Title: V-type proton ATPase subunit d 2 (Atp6v0d2), Mus musculus

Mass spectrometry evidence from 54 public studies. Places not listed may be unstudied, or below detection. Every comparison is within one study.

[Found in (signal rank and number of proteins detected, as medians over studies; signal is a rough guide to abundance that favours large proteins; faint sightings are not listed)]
osteoclasts	rank 320 of 3400 (1 study)
liver-recruited macrophages	rank 410 of 4600 (1 study)
bone marrow-derived dendritic cells	rank 380 of 2600 (1 study)
bone marrow-derived dendritic cells (Mus musculus with Murine coronavirus)	rank 440 of 2600 (1 study)
alveolar macrophages	rank 600 of 4000 (1 study)
gonadal white adipocytes	rank 1200 of 7600 (1 study)
BV-2 cells	rank 1700 of 8100 (1 study)
Hoxb8-derived macrophages	rank 1400 of 5100 (2 studies, 1400 to 1500)
pulmonary artery smooth muscle cells	rank 1100 of 2200 (1 study)
kidney tubules	rank 1800 of 6100 (2 studies, 1500 to 2000)
sperm	rank 1700 of 4200 (1 study)
bone marrow-derived macrophages	rank 1900 of 5100 (7 studies, 830 to 3900)
kidney	rank 2300 of 5500 (16 studies, middle half 1800 to 2600)
immortalized bone marrow-derived macrophages	rank 2900 of 6300 (1 study)
glomerulus	rank 2400 of 4000 (1 study)
RAW264.7 cells	rank 2700 of 4500 (2 studies, 1100 to 4300)
IMG microglial cells	rank 3700 of 7700 (2 studies, 3400 to 4000)
calvaria	rank 2900 of 4600 (1 study)
visceral adipose tissue	rank 4100 of 8700 (1 study)
femur	rank 3700 of 6200 (1 study)
preosteoclasts	rank 3600 of 5600 (1 study)
forearm bone	rank 4300 of 6400 (1 study)
Th17 cells	rank 4200 of 6000 (1 study)
brain	rank 5700 of 8300 (1 study)
embryonic fibroblasts	rank 5900 of 8800 (1 study)
spinal cord macrophages	rank 5800 of 8400 (1 study)
subcutaneous adipose tissue	rank 6000 of 8700 (1 study)

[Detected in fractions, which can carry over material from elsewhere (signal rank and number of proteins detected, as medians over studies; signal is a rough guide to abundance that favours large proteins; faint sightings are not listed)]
kidney, integral membranes	rank 290 of 1700 (1 study)
RAW264.7 cells, phagosomes	rank 540 of 2800 (1 study)

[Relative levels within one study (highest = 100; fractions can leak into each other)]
BV-2 cells 100, cultured microglia 9

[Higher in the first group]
adenine-induced chronic kidney disease vs control diet, both vehicle-treated — tibial bone marrow of adult male C57BL/6JCrl mice — 1.7x (n=5)
Compound 27 Elovl1 inhibitor (7 days) vs vehicle — membrane fraction of bone marrow cells from INR leukemic mice co-cultured with bone marrow endothelial cells — 2.1x (n=3)
adenine-induced chronic kidney disease vs control diet, both vehicle-treated — tibial cortical bone of adult male C57BL/6JCrl mice with bone marrow removed — 2.7x (n=5)
medium from Atg7 knockout adipocytes vs medium from wild type adipocytes, both on high-fat diet — medium conditioned for 24 h by gonadal white adipose tissue adipocytes from high-fat-diet-fed mice — 1.7x (n=4)
4 weeks vs 1 week of age — kidney of C57BL/6J mice — 2.3x (n=10)
bleomycin-induced fibrosis at day 28 vs healthy day 0 — lung tissue of mice — 3.3x (n=4)
APP NL-G-F knock-in vs wild type, 12 months old — CD11b-positive microglia isolated from cerebrum of mice — quantified only in APP-KI 12 mo (n=3)
human aromatase overexpression (AROM+) vs wild type — testis of 11-month-old male mice — quantified only in AROM+ (n=3)

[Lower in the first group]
CCDC134 knockout vs control sgRen — Hoxb8-immortalized myeloid progenitors from C57BL/6 mice differentiated into macrophages in culture — 1.6x (n=4)
LPS (24 h) vs untreated, in wild type cells — immortalized adult-derived mouse microglial (IMG) cells — 1.9x (n=3)
LPS (24 h) vs untreated, in Kdm5b knockout cells — immortalized adult-derived mouse microglial (IMG) cells — 1.8x (n=3)
Kdm5b knockout pool vs wild type, both with 50 mM ethanol for 24 h — immortalized adult-derived mouse microglial (IMG) cells — 1.5x (n=3)
liver-specific Uox knockout vs control — kidney of mice with hepatocyte-specific Uox deletion and control mice — 1.5x (n=6)

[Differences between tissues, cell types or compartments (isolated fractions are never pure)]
kidney vs liver, ZT4 — Mus musculus nuclear extract — quantified only in Kidney ZT4 (n=3)
kidney vs liver, ZT7 — Mus musculus nuclear extract — quantified only in Kidney ZT7 (n=3)